RAB6B – Ras-related protein Rab-6B in Macaca mulatta [F7DHQ7]

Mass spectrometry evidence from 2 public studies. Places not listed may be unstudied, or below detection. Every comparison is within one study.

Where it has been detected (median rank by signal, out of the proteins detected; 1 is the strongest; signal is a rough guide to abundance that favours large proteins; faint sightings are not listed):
- entorhinal cortex [#66 of 1300 (1 study)]
- thyroid gland [#140 of 5000 (1 study)]
- primary visual cortex [#68 of 1200 (1 study)]
- dorsolateral prefrontal cortex [#85 of 1100 (1 study)]
- hippocampus [#940 of 5800 (1 study)]
- hypothalamus [#1000 of 6100 (1 study)]
- supramarginal gyrus [#1100 of 6200 (1 study)]
- spleen [#1200 of 6400 (1 study)]
- superior temporal gyrus [#1300 of 6000 (1 study)]
- femoral vein [#1000 of 3300 (1 study)]
- frontal pole [#1500 of 6000 (1 study)]
- stomach [#2100 of 6600 (1 study)]
- cecum [#2400 of 6500 (1 study)]
- adrenal gland [#2600 of 7100 (1 study)]
- lung [#2600 of 6200 (1 study)]
- pituitary gland [#3500 of 7200 (1 study)]
- duodenum [#3400 of 5900 (1 study)]
- kidney [#3500 of 5900 (1 study)]